## Pseudomonas aeruginosa nuoC, NADH-quinone oxidoreductase subunit C/D [Q9I0J9]

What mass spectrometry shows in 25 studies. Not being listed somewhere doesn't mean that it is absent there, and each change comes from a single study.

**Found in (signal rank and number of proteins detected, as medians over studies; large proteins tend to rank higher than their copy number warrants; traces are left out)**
• cultured cells (Pseudomonas aeruginosa with Pseudomonas phage WCHPA-P1) [rank 140 of 3400 (1 study)]
• cultured cells (Pseudomonas aeruginosa with Pseudomonas phage phiKZ) [rank 350 of 3000 (2 studies, 310 to 380)]
• cultured cells [rank 330 of 2600 (20 studies, middle half 220 to 430)]
• pellicle biofilm [rank 290 of 1800 (1 study)]
• intracellular in epithelial cells (Pseudomonas aeruginosa with Homo sapiens) [rank 840 of 4200 (1 study)]

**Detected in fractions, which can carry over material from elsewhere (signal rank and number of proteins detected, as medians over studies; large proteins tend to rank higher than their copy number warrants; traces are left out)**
• cultured cells, membranes [rank 150 of 3600 (1 study)]
• cultured cells, polyphosphate granule-enriched pellet [rank 87 of 720 (1 study)]
• cultured cells, extracellular vesicles [rank 350 of 1500 (2 studies, 340 to 350)]

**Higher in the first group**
• Pseudomonas aeruginosa clinical isolate LESB58 grown in cation-adjusted Mueller-Hinton broth; carbenicillin (4 h) vs untreated 4 h control: 1.9× (n=4)